## MyoA (Myosin-A) in Plasmodium falciparum

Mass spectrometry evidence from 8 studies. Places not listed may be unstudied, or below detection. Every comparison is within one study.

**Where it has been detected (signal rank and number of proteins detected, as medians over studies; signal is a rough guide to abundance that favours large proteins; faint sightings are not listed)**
* gametocytes — #440 of 4300 (1 study)
* cultured cells — #800 of 3800 (2 studies, 570 to 1000)
* ookinetes — #580 of 1400 (1 study)
* stage V gametocytes — #1600 of 2300 (1 study)
* asexual blood stage (Plasmodium falciparum with Homo sapiens) — #2600 of 5900 (1 study)

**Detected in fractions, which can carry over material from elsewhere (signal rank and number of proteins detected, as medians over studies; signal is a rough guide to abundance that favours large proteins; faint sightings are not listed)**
* gametocytes, 25-35% sucrose fraction — #440 of 1600 (1 study)

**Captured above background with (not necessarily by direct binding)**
* streptavidin pull-downs from Plasmodium falciparum 3D7 blood-stage parasites expressing GFP-2xFKBP at the ER and FRB-miniTurbo | rapalog vs no rapalog in the GFP-ER control line | 2.8-fold (n=3)
* streptavidin pull-downs from Plasmodium falciparum 3D7 blood-stage parasites expressing 2xFKBP-tagged PfVPS13L1 and FRB-miniTurbo | rapalog-induced miniTurbo recruitment to PfVPS13L1 vs no rapalog | 2.6-fold (n=3)
* streptavidin pull-downs from PfFBXO1-TurboID Plasmodium falciparum schizonts | PfFBXO1-TurboID with biotin vs without biotin | 18-fold (n=3)